Clostridioides difficile ileS (Isoleucine--tRNA ligase) [Q182V2]

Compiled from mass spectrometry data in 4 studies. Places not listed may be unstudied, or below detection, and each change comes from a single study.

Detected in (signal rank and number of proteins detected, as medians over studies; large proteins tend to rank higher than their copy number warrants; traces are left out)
• spores	no. 23 of 1100 (1 study)
• cultured cells (Clostridioides difficile with Agathobacter rectalis)	no. 120 of 1700 (1 study)
• cultured cells	no. 270 of 1600 (3 studies, 230 to 290)

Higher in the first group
• co-culture with Agathobacter rectalis vs mono-culture — Clostridioides difficile 630 grown anaerobically in mGAM medium — 3x (n=4)